# XP_003483474.1, vacuolar protein sorting-associated protein 29 isoform X2 in Sus scrofa

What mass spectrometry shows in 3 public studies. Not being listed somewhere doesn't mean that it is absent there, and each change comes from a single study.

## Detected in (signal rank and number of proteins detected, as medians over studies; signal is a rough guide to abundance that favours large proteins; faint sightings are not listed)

- muscle satellite cells; rank 880 of 2700 (1 study)
- heart; rank 960 of 1700 (1 study)
- skeletal muscle; rank 1200 of 2100 (1 study)